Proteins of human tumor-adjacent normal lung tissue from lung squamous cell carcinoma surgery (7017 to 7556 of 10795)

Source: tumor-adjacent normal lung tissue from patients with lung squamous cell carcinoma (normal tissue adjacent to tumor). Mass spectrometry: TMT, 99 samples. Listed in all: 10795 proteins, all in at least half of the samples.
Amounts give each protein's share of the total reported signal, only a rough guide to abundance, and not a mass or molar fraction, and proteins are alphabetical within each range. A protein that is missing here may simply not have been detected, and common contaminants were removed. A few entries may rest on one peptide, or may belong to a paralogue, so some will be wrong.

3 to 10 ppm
gene	name
AADAC	Arylacetamide deacetylase
ABHD6	Monoacylglycerol lipase ABHD6
ABTB1	Ankyrin repeat and BTB/POZ domain-containing protein 1
ACAD11	Acyl-CoA dehydrogenase family member 11
ACTR5	Actin-related protein 5
ADAMTS4	A disintegrin and metalloproteinase with thrombospondin motifs 4
AFMID	Kynurenine formamidase
AHDC1	Transcription factor Gibbin
AK6	Adenylate kinase isoenzyme 6
ALKBH4	Alpha-ketoglutarate-dependent dioxygenase alkB homolog 4
ALS2	Alsin
AMFR	E3 ubiquitin-protein ligase AMFR
AMZ2	Archaemetzincin-2
ANAPC4	Anaphase-promoting complex subunit 4
ANO1	Anoctamin-1
ANTXR2	Anthrax toxin receptor 2
ANXA8	Annexin A8
AOAH	Acyloxyacyl hydrolase
AOC1	Diamine oxidase [copper-containing]
AP4B1	AP-4 complex subunit beta-1
AP5B1	AP-5 complex subunit beta-1
APOBEC3A	DNA dC->dU-editing enzyme APOBEC-3A
ARHGAP23	Rho GTPase-activating protein 23
ARHGAP42	Rho GTPase-activating protein 42
ARHGEF15	Rho guanine nucleotide exchange factor 15
ARHGEF28	Rho guanine nucleotide exchange factor 28
ARID5B	AT-rich interactive domain-containing protein 5B
ARL14EP	ARL14 effector protein
ARL15	ADP-ribosylation factor-like protein 15
ARMC9	LisH domain-containing protein ARMC9
ARRDC1	Arrestin domain-containing protein 1
ASAP3	Arf-GAP with SH3 domain, ANK repeat and PH domain-containing protein 3
ASB9	Ankyrin repeat and SOCS box protein 9
ATF7	Cyclic AMP-dependent transcription factor ATF-7
ATG101	Autophagy-related protein 101
ATG14	Beclin 1-associated autophagy-related key regulator
ATG4C	Cysteine protease ATG4C
ATN1	Atrophin-1
ATP13A3	Polyamine-transporting ATPase 13A3
ATP9B	Probable phospholipid-transporting ATPase IIB
ATPAF2	ATP synthase mitochondrial F1 complex assembly factor 2
ATXN1	Ataxin-1
AUTS2	Autism susceptibility gene 2 protein
AXL	Tyrosine-protein kinase receptor UFO
AZI2	5-azacytidine-induced protein 2
BANK1	B-cell scaffold protein with ankyrin repeats
BARD1	BRCA1-associated RING domain protein 1
BBS7	BBSome complex member BBS7
BCL9L	B-cell CLL/lymphoma 9-like protein
BICC1	Protein bicaudal C homolog 1
BMPR2	Bone morphogenetic protein receptor type-2
BOLA3	BolA-like protein 3
BPIFA1	BPI fold-containing family A member 1
BRMS1	Breast cancer metastasis-suppressor 1
BRMS1L	Breast cancer metastasis-suppressor 1-like protein
BRPF1	Peregrin
BTNL9	Butyrophilin-like protein 9
C11orf52	Uncharacterized protein C11orf52
C19orf12	Protein C19orf12
C19orf47	Uncharacterized protein C19orf47
C1orf21	Uncharacterized protein C1orf21
C2orf69	Mitochondrial protein C2orf69
C2orf76	UPF0538 protein C2orf76
C4orf33	UPF0462 protein C4orf33
CALHM5	Calcium homeostasis modulator protein 5
CARD11	Caspase recruitment domain-containing protein 11
CBLB	E3 ubiquitin-protein ligase CBL-B
CBX8	Chromobox protein homolog 8
CCBE1	Collagen and calcium-binding EGF domain-containing protein 1
CCDC120	Coiled-coil domain-containing protein 120
CCDC61	Centrosomal protein CCDC61
CCDC69	Coiled-coil domain-containing protein 69
CCDC8	Coiled-coil domain-containing protein 8
CCDC82	Coiled-coil domain-containing protein 82
CCNDBP1	Cyclin-D1-binding protein 1
CCNH	Cyclin-H
CCNY	Cyclin-Y
CD200	OX-2 membrane glycoprotein
CD209	CD209 antigen
CD247	T-cell surface glycoprotein CD3 zeta chain
CD5	T-cell surface glycoprotein CD5
CD6	T-cell differentiation antigen CD6
CDC42SE1	CDC42 small effector protein 1
CDCA2	Cell division cycle-associated protein 2
CDR2	Cerebellar degeneration-related protein 2
CDS1	Phosphatidate cytidylyltransferase 1
CEACAM1	Cell adhesion molecule CEACAM1
CEBPD	CCAAT/enhancer-binding protein delta
CEBPZOS	Protein CEBPZOS
CENPC	Centromere protein C
CEP164	Centrosomal protein of 164 kDa
CEP55	Centrosomal protein of 55 kDa
CEP76	Centrosomal protein of 76 kDa
CEP89	Centrosomal protein of 89 kDa
CERS4	Ceramide synthase 4
CFAP298	Cilia- and flagella-associated protein 298
CGAS	Cyclic GMP-AMP synthase
CHCHD1	Small ribosomal subunit protein mS37
CHCHD10	Coiled-coil-helix-coiled-coil-helix domain-containing protein 10, mitochondrial
CHMP4C	Charged multivesicular body protein 4c
CHST14	Carbohydrate sulfotransferase 14
CHST9	Carbohydrate sulfotransferase 9
CIBAR1	CBY1-interacting BAR domain-containing protein 1
CIMAP1B	Ciliary microtubule associated protein 1B
CINP	Cyclin-dependent kinase 2-interacting protein
CIT	Citron Rho-interacting kinase
CKS1B	Cyclin-dependent kinases regulatory subunit 1
CLGN	Calmegin
CLN5	Bis(monoacylglycero)phosphate synthase CLN5
CLN6	Ceroid-lipofuscinosis neuronal protein 6
CLUAP1	Clusterin-associated protein 1
CMC2	COX assembly mitochondrial protein 2 homolog
CMTR2	Cap-specific mRNA (nucleoside-2'-O-)-methyltransferase 2
CNMD	Leukocyte cell-derived chemotaxin 1
CNNM4	Metal transporter CNNM4
COL11A1	Collagen alpha-1(XI) chain
COL4A4	Collagen alpha-4(IV) chain
COP1	E3 ubiquitin-protein ligase COP1
COPRS	Coordinator of PRMT5 and differentiation stimulator
CPLANE1	Ciliogenesis and planar polarity effector 1
CR1	Complement receptor type 1
CRABP1	Cellular retinoic acid-binding protein 1
CRACR2A	EF-hand calcium-binding domain-containing protein 4B
CRIM1	Cysteine-rich motor neuron 1 protein
CRPPA	D-ribitol-5-phosphate cytidylyltransferase
CSGALNACT2	Chondroitin sulfate N-acetylgalactosaminyltransferase 2
CSRP3	Cysteine and glycine-rich protein 3
CTF1	Cardiotrophin-1
CTNNAL1	Alpha-catulin
CTSO	Cathepsin O
CUL9	Cullin-9
CUSTOS	Protein CUSTOS
CXCL16	C-X-C motif chemokine 16
CYP7B1	Cytochrome P450 7B1
CYSTM1	Cysteine-rich and transmembrane domain-containing protein 1
CYTH2	Cytohesin-2
D2HGDH	D-2-hydroxyglutarate dehydrogenase, mitochondrial
DCHS1	Protocadherin-16
DCP2	m7GpppN-mRNA hydrolase
DDX49	Probable ATP-dependent RNA helicase DDX49
DDX59	Probable ATP-dependent RNA helicase DDX59
DDX60L	Probable ATP-dependent RNA helicase DDX60-like
DEGS1	Sphingolipid delta(4)-desaturase DES1
DENND11	DENN domain-containing protein 11
DENND6A	Protein DENND6A
DHFR	Dihydrofolate reductase
DHPS	Deoxyhypusine synthase
DHRSX	Polyprenol dehydrogenase
DHX32	Putative pre-mRNA-splicing factor ATP-dependent RNA helicase DHX32
DMAC2	Distal membrane-arm assembly complex protein 2
DOP1A	Protein DOP1A
DPAGT1	UDP-N-acetylglucosamine--dolichyl-phosphate N-acetylglucosaminephosphotransferase
DPH1	2-(3-amino-3-carboxypropyl)histidine synthase subunit 1
DPH2	2-(3-amino-3-carboxypropyl)histidine synthase subunit 2
DPH6	Diphthine--ammonia ligase
DTX3	Probable E3 ubiquitin-protein ligase DTX3
DUS1L	tRNA-dihydrouridine(16/17) synthase [NAD(P)(+)]-like
ECM2	Extracellular matrix protein 2
ECT2	Protein ECT2
EDIL3	EGF-like repeat and discoidin I-like domain-containing protein 3
EIF1B	Eukaryotic translation initiation factor 1b
ELAC1	Zinc phosphodiesterase ELAC protein 1
ELF2	ETS-related transcription factor Elf-2
ELL	RNA polymerase II elongation factor ELL
ELP5	Elongator complex protein 5
ENDOG	Endonuclease G, mitochondrial
ENDOV	Endonuclease V
ENPP1	Ectonucleotide pyrophosphatase/phosphodiesterase family member 1
ENSG00000060749	
ENSG00000152133	
ENSG00000160818	
ENSG00000231292	
ERCC1	DNA excision repair protein ERCC-1
ERG	Transcriptional regulator ERG
ESS2	Splicing factor ESS-2 homolog
ETAA1	Ewing's tumor-associated antigen 1
ETS1	Protein C-ets-1
EVI5	Ecotropic viral integration site 5 protein homolog
EXOC3L2	Exocyst complex component 3-like protein 2
EXT1	Exostosin-1
EZH2	Histone-lysine N-methyltransferase EZH2
FAAH	Fatty-acid amide hydrolase 1
FADS2	Acyl-CoA 6-desaturase
FAM118A	Protein FAM118A
FAM210B	Protein FAM210B, mitochondrial
FAM219B	Protein FAM219B
FAM76B	Protein FAM76B
FANCD2	Fanconi anemia group D2 protein
FAR1	Fatty acyl-CoA reductase 1
FASTKD5	FAST kinase domain-containing protein 5, mitochondrial
FAT2	Protocadherin Fat 2
FBLL1	RNA 2'-O-methyltransferase FBLL1
FBRSL1	Fibrosin-1-like protein
FBXL8	F-box/LRR-repeat protein 8
FBXO11	F-box only protein 11
FBXO30	F-box only protein 30
FBXO42	F-box only protein 42
FBXW11	F-box/WD repeat-containing protein 11
FCGR3B	Low affinity immunoglobulin gamma Fc region receptor III-B
FGL1	Fibrinogen-like protein 1
FHIP1B	FHF complex subunit HOOK-interacting protein 1B
FIBIN	Fin bud initiation factor homolog
FOLH1	Glutamate carboxypeptidase 2
FOSL2	Fos-related antigen 2
FOXO3	Forkhead box protein O3
FOXP4	Forkhead box protein P4
FRK	Tyrosine-protein kinase FRK
FRMD6	FERM domain-containing protein 6
FTSJ1	tRNA (cytidine(32)/guanosine(34)-2'-O)-methyltransferase
G6PC3	Glucose-6-phosphatase 3
GAL3ST4	Galactose-3-O-sulfotransferase 4
GAS6	Growth arrest-specific protein 6
GEMIN8	Gem-associated protein 8
GFOD2	Glucose-fructose oxidoreductase domain-containing protein 2
GFPT2	Glutamine--fructose-6-phosphate aminotransferase [isomerizing] 2
GIMAP6	GTPase IMAP family member 6
GNLY	Granulysin
GNPTG	N-acetylglucosamine-1-phosphotransferase subunit gamma
GOLGA7	Golgin subfamily A member 7
GORAB	RAB6-interacting golgin
GP5	Platelet glycoprotein V
GPAT4	Glycerol-3-phosphate acyltransferase 4
GPATCH2	G patch domain-containing protein 2
GPC3	Glypican-3
GTPBP3	5-taurinomethyluridine-[tRNA] synthase subunit GTPB3, mitochondrial
GTPBP6	Putative GTP-binding protein 6
GXYLT1	Glucoside xylosyltransferase 1
HACE1	E3 ubiquitin-protein ligase HACE1
HAUS4	HAUS augmin-like complex subunit 4
HAUS5	HAUS augmin-like complex subunit 5
HCFC2	Host cell factor 2
HEATR6	HEAT repeat-containing protein 6
HERC5	E3 ISG15--protein ligase HERC5
HES1	Transcription factor HES-1
HLA-DQB2	HLA class II histocompatibility antigen, DQ beta 2 chain
HMCN2	Hemicentin-2
HMGXB4	HMG domain-containing protein 4
HSD3B7	3 beta-hydroxysteroid dehydrogenase type 7
IBTK	Inhibitor of Bruton tyrosine kinase
IFI44	Interferon-induced protein 44
IGHV3-21	Immunoglobulin heavy variable 3-21
IGLV1-36	Immunoglobulin lambda variable 1-36
IGLV2-23	Immunoglobulin lambda variable 2-23
IGLV3-12	Immunoglobulin lambda variable 3-12
IGLV7-43	Immunoglobulin lambda variable 7-43
IKBKE	Inhibitor of nuclear factor kappa-B kinase subunit epsilon
ING3	Inhibitor of growth protein 3
INMT	Indolethylamine N-methyltransferase
INO80C	INO80 complex subunit C
ITPRIP	Inositol 1,4,5-trisphosphate receptor-interacting protein
JAG1	Protein jagged-1
JAK2	Tyrosine-protein kinase JAK2
KANSL3	KAT8 regulatory NSL complex subunit 3
KATNA1	Katanin p60 ATPase-containing subunit A1
KBTBD2	Kelch repeat and BTB domain-containing protein 2
KCTD18	BTB/POZ domain-containing protein KCTD18
KCTD5	BTB/POZ domain-containing protein KCTD5
KDM5B	Lysine-specific demethylase 5B
KHDRBS2	KH domain-containing, RNA-binding, signal transduction-associated protein 2
KHK	Ketohexokinase
KIFC3	Kinesin-like protein KIFC3
KIN	DNA/RNA-binding protein KIN17
KLF13	Krueppel-like factor 13
KLF5	Krueppel-like factor 5
KLHL22	Kelch-like protein 22
KNTC1	Kinetochore-associated protein 1
LAMC3	Laminin subunit gamma-3
LDHD	Probable D-lactate dehydrogenase, mitochondrial
LIFR	Leukemia inhibitory factor receptor
LIG4	DNA ligase 4
LIME1	Lck-interacting transmembrane adapter 1
LLPH	Protein LLP homolog
LPIN3	Phosphatidate phosphatase LPIN3
LRP2	Low-density lipoprotein receptor-related protein 2
LRRC15	Leucine-rich repeat-containing protein 15
LRRC45	Leucine-rich repeat-containing protein 45
LZTS2	Leucine zipper putative tumor suppressor 2
MAGED1	Melanoma-associated antigen D1
MAK16	Protein MAK16 homolog
MAML2	Mastermind-like protein 2
MAP2K5	Dual specificity mitogen-activated protein kinase kinase 5
MAP3K3	Mitogen-activated protein kinase kinase kinase 3
MAP3K8	Mitogen-activated protein kinase kinase kinase 8
MAP4K1	Mitogen-activated protein kinase kinase kinase kinase 1
MAP4K3	Mitogen-activated protein kinase kinase kinase kinase 3
MAP9	Microtubule-associated protein 9
MAPDA	N6-Methyl-AMP deaminase
MAPKBP1	Mitogen-activated protein kinase-binding protein 1
MARCHF5	E3 ubiquitin-protein ligase MARCHF5
MARK1	Serine/threonine-protein kinase MARK1
MARS2	Methionine--tRNA ligase, mitochondrial
MAST3	Microtubule-associated serine/threonine-protein kinase 3
MASTL	Serine/threonine-protein kinase greatwall
MATN1	Matrilin-1
MATN3	Matrilin-3
MBLAC1	Metallo-beta-lactamase domain-containing protein 1
MCRS1	Microspherule protein 1
MED27	Mediator of RNA polymerase II transcription subunit 27
MED9	Mediator of RNA polymerase II transcription subunit 9
MEST	Mesoderm-specific transcript homolog protein
MGAT2	Alpha-1,6-mannosyl-glycoprotein 2-beta-N-acetylglucosaminyltransferase
MGME1	Mitochondrial genome maintenance exonuclease 1
MKNK1	MAP kinase-interacting serine/threonine-protein kinase 1
MLXIP	MLX-interacting protein
MMP13	Collagenase 3
MMP19	Matrix metalloproteinase-19
MMP23B	Matrix metalloproteinase-23
MMP7	Matrilysin
MOCS1	Molybdenum cofactor biosynthesis protein 1
MORF4L2	Mortality factor 4-like protein 2
MPLKIP	M-phase-specific PLK1-interacting protein
MPZL2	Myelin protein zero-like protein 2
MRPS14	Small ribosomal subunit protein uS14m
MRPS28	Small ribosomal subunit protein bS1m
MRPS33	Small ribosomal subunit protein mS33
MTCL1	Microtubule cross-linking factor 1
MTRES1	Mitochondrial transcription rescue factor 1
MUC4	Mucin-4
NAA20	N-alpha-acetyltransferase 20
NAB1	NGFI-A-binding protein 1
NAPB	Beta-soluble NSF attachment protein
NCOA2	Nuclear receptor coactivator 2
NDC80	Kinetochore protein NDC80 homolog
NDEL1	Nuclear distribution protein nudE-like 1
NEDD9	Enhancer of filamentation 1
NEGR1	Neuronal growth regulator 1
NEMP1	Nuclear envelope integral membrane protein 1
NEPRO	Nucleolus and neural progenitor protein
NFATC4	Nuclear factor of activated T-cells, cytoplasmic 4
NFYA	Nuclear transcription factor Y subunit alpha
NGDN	Neuroguidin
NINJ2	Ninjurin-2
NKAP	NF-kappa-B-activating protein
NKX2-1	Homeobox protein Nkx-2.1
NLRP2	NACHT, LRR and PYD domains-containing protein 2
NSUN4	5-cytosine rRNA methyltransferase NSUN4
NVL	Nuclear valosin-containing protein-like
OBSL1	Obscurin-like protein 1
OLFML2A	Olfactomedin-like protein 2A
OLFML2B	Olfactomedin-like protein 2B
OSBPL5	Oxysterol-binding protein-related protein 5
OSBPL7	Oxysterol-binding protein-related protein 7
PABIR1	PPP2R1A-PPP2R2A-interacting phosphatase regulator 1
PAIP2B	Polyadenylate-binding protein-interacting protein 2B
PAN2	PAN2-PAN3 deadenylation complex catalytic subunit PAN2
PARS2	Probable proline--tRNA ligase, mitochondrial
PAXIP1	PAX-interacting protein 1
PBX1	Pre-B-cell leukemia transcription factor 1
PDCD2	Programmed cell death protein 2
PDE1C	Dual specificity calcium/calmodulin-dependent 3',5'-cyclic nucleotide phosphodiesterase 1C
PDE4D	3',5'-cyclic-AMP phosphodiesterase 4D
PDGFRL	Platelet-derived growth factor receptor-like protein
PET100	Protein PET100 homolog, mitochondrial
PGS1	CDP-diacylglycerol--glycerol-3-phosphate 3-phosphatidyltransferase, mitochondrial
PHF23	PHD finger protein 23
PHKA1	Phosphorylase b kinase regulatory subunit alpha, skeletal muscle isoform
PIGU	GPI-anchor transamidase component PIGU
PIK3C2B	Phosphatidylinositol 4-phosphate 3-kinase C2 domain-containing subunit beta
PILRA	Paired immunoglobulin-like type 2 receptor alpha
PKIA	cAMP-dependent protein kinase inhibitor alpha
PLA2G7	Platelet-activating factor acetylhydrolase
PLCD3	1-phosphatidylinositol 4,5-bisphosphate phosphodiesterase delta-3
PLCH1	1-phosphatidylinositol 4,5-bisphosphate phosphodiesterase eta-1
PLCL1	Inactive phospholipase C-like protein 1
PLEKHS1	Pleckstrin homology domain-containing family S member 1
POLA1	DNA polymerase alpha catalytic subunit
POLR1G	DNA-directed RNA polymerase I subunit RPA34
POLR3D	DNA-directed RNA polymerase III subunit RPC4
POLR3F	DNA-directed RNA polymerase III subunit RPC6
POM121C	Nuclear envelope pore membrane protein POM 121C
POP4	Ribonuclease P protein subunit p29
POP7	Ribonuclease P protein subunit p20
PPCDC	Phosphopantothenoylcysteine decarboxylase
PRAG1	Inactive tyrosine-protein kinase PRAG1
PRC1	Protein regulator of cytokinesis 1
PRMT9	Protein arginine N-methyltransferase 9
PRPF40B	Pre-mRNA-processing factor 40 homolog B
PRPH	Peripherin
PTPN14	Tyrosine-protein phosphatase non-receptor type 14
PTPN3	Tyrosine-protein phosphatase non-receptor type 3
PTPRU	Receptor-type tyrosine-protein phosphatase U
PTRH1	Peptidyl-tRNA hydrolase
PVALB	Parvalbumin alpha
PYGO2	Pygopus homolog 2
QPCT	Glutaminyl-peptide cyclotransferase
R3HCC1	R3H and coiled-coil domain-containing protein 1
RAB37	Ras-related protein Rab-37
RAB38	Ras-related protein Rab-38
RAB3IL1	Guanine nucleotide exchange factor for Rab-3A
RAD54L2	Helicase ARIP4
RANGRF	Ran guanine nucleotide release factor
RAP2C	Ras-related protein Rap-2c
RAPGEFL1	Rap guanine nucleotide exchange factor-like 1
RASSF8	Ras association domain-containing protein 8
RBFOX2	RNA binding protein fox-1 homolog 2
RBP2	Retinol-binding protein 2
RCCD1	RCC1 domain-containing protein 1
REXO4	RNA exonuclease 4
RGS14	Regulator of G-protein signaling 14
RIN1	Ras and Rab interactor 1
RLIG1	RNA ligase 1
RNF135	E3 ubiquitin-protein ligase RNF135
RNF169	E3 ubiquitin-protein ligase RNF169
RNF41	E3 ubiquitin-protein ligase NRDP1
RPP25	Ribonuclease P protein subunit p25
RPS19BP1	Active regulator of SIRT1
RSPH1	Radial spoke head 1 homolog
RSPH9	Radial spoke head protein 9 homolog
RUBCN	Run domain Beclin-1-interacting and cysteine-rich domain-containing protein
RXRA	Retinoic acid receptor RXR-alpha
SAP30	Histone deacetylase complex subunit SAP30
SCARA5	Scavenger receptor class A member 5
SCD	Stearoyl-CoA desaturase
SDCBP2	Syntenin-2
SDHAF4	Succinate dehydrogenase assembly factor 4, mitochondrial
SEC14L1	SEC14-like protein 1
SELENOI	Ethanolaminephosphotransferase 1
SENP7	Sentrin-specific protease 7
SENP8	Sentrin-specific protease 8
SERPINB7	Serpin B7
SFRP1	Secreted frizzled-related protein 1
SFT2D3	Vesicle transport protein SFT2C
SFTPA1	Pulmonary surfactant-associated protein A1
SFXN4	Sideroflexin-4
SGSM3	Small G protein signaling modulator 3
SH2D1A	SH2 domain-containing protein 1A
SH3BP2	SH3 domain-binding protein 2
SH3BP5	SH3 domain-binding protein 5
SH3TC1	SH3 domain and tetratricopeptide repeat-containing protein 1
SIGIRR	Single Ig IL-1-related receptor
SIK2	Serine/threonine-protein kinase SIK2
SIK3	Serine/threonine-protein kinase SIK3
SIKE1	Suppressor of IKBKE 1
SLBP	Histone RNA hairpin-binding protein
SLC2A3	Solute carrier family 2, facilitated glucose transporter member 3
SLC30A5	Proton-coupled zinc antiporter SLC30A5
SLC30A7	Zinc transporter 7
SLC39A10	Zinc transporter ZIP10
SLC39A14	Metal cation symporter ZIP14
SLC6A14	Sodium- and chloride-dependent neutral and basic amino acid transporter B(0+)
SLCO2B1	Solute carrier organic anion transporter family member 2B1
SLX9	Ribosome biogenesis protein SLX9 homolog
SMAD5	Mothers against decapentaplegic homolog 5
SMCR8	Guanine nucleotide exchange protein SMCR8
SNED1	Sushi, nidogen and EGF-like domain-containing protein 1
SNX24	Sorting nexin-24
SP140	Nuclear body protein SP140
SPACA9	Sperm acrosome-associated protein 9
SPAG1	Sperm-associated antigen 1
SPRYD3	SPRY domain-containing protein 3
SRD5A3	Polyprenal reductase
SSBP3	Single-stranded DNA-binding protein 3
STAP2	Signal-transducing adaptor protein 2
STARD5	StAR-related lipid transfer protein 5
STIM2	Stromal interaction molecule 2
STK33	Serine/threonine-protein kinase 33
STX2	Syntaxin-2
SUZ12	Polycomb protein SUZ12
SVIP	Small VCP/p97-interacting protein
SYNJ2	Synaptojanin-2
TAF1	Transcription initiation factor TFIID subunit 1
TATDN3	Deoxyribonuclease TATDN3
TBC1D7	TBC1 domain family member 7
TCF4	Transcription factor 4
TDRKH	Tudor and KH domain-containing protein
TEKT1	Tektin-1
TFAP4	Transcription factor AP-4
TG	Thyroglobulin
TGFB2	Transforming growth factor beta-2 proprotein
TGS1	Trimethylguanosine synthase
THEM4	Acyl-coenzyme A thioesterase THEM4
TIMM21	Mitochondrial import inner membrane translocase subunit Tim21
TMCO3	Transmembrane and coiled-coil domain-containing protein 3
TMCO6	Transmembrane and coiled-coil domain-containing protein 6
TMEM120B	Transmembrane protein 120B
TMEM160	Transmembrane protein 160
TMEM163	Transmembrane protein 163
TMEM167B	Protein kish-B
TMEM222	Transmembrane protein 222
TMEM68	DGAT1/2-independent enzyme synthesizing storage lipids
TMEM70	Transmembrane protein 70, mitochondrial
TNNT3	Troponin T, fast skeletal muscle
TRAF4	TNF receptor-associated factor 4
TRAF7	E3 ubiquitin-protein ligase TRAF7
TRNAU1AP	tRNA selenocysteine 1-associated protein 1
TSEN34	tRNA-splicing endonuclease subunit Sen34
TSPAN1	Tetraspanin-1
TSPAN31	Tetraspanin-31
TSPAN4	Tetraspanin-4
TTI2	TELO2-interacting protein 2
TTL	Tubulin--tyrosine ligase
TTPAL	Alpha-tocopherol transfer protein-like
TTYH3	Protein tweety homolog 3
TUBB4A	Tubulin beta-4A chain
TXNRD3	Thioredoxin reductase 3
UBE2B	Ubiquitin-conjugating enzyme E2 B
ULK3	Serine/threonine-protein kinase ULK3
URB2	Unhealthy ribosome biogenesis protein 2 homolog
URGCP	Up-regulator of cell proliferation
USP22	Ubiquitin carboxyl-terminal hydrolase 22
USP32	Ubiquitin carboxyl-terminal hydrolase 32
USP53	Ubiquitin carboxyl-terminal hydrolase 53
VAMP4	Vesicle-associated membrane protein 4
VARS2	Valine--tRNA ligase, mitochondrial
VEZT	Vezatin
VIL1	Villin-1
VILL	Villin-like protein
VPS72	Vacuolar protein sorting-associated protein 72 homolog
WDFY2	WD repeat and FYVE domain-containing protein 2
WDR20	WD repeat-containing protein 20
WDR45	WD repeat domain phosphoinositide-interacting protein 4
WDR54	WD repeat-containing protein 54
WDR83	WD repeat domain-containing protein 83
WDR89	WD repeat-containing protein 89
WIF1	Wnt inhibitory factor 1
WWOX	WW domain-containing oxidoreductase
XAGE2	X antigen family member 2
XXYLT1	Xyloside xylosyltransferase 1
YEATS2	YEATS domain-containing protein 2
YRDC	Threonylcarbamoyl-AMP synthase
ZBP1	Z-DNA-binding protein 1
ZBTB21	Zinc finger and BTB domain-containing protein 21
ZBTB45	Zinc finger and BTB domain-containing protein 45
ZBTB7B	Zinc finger and BTB domain-containing protein 7B
ZBTB8OS	Protein archease
ZCCHC17	Zinc finger CCHC domain-containing protein 17
ZCCHC3	Zinc finger CCHC domain-containing protein 3
ZCRB1	Zinc finger CCHC-type and RNA-binding motif-containing protein 1
ZDHHC3	Palmitoyltransferase ZDHHC3
ZFAND5	AN1-type zinc finger protein 5
ZFP36	mRNA decay activator protein ZFP36
ZFTRAF1	Zinc finger TRAF-type-containing protein 1
ZNF217	Zinc finger protein 217
ZNF316	Zinc finger protein 316
ZNF397	Zinc finger protein 397
ZNF414	Zinc finger protein 414
ZNF512B	Zinc finger protein 512B
ZNF609	Zinc finger protein 609
ZNF629	Zinc finger protein 629
ZSCAN18	Zinc finger and SCAN domain-containing protein 18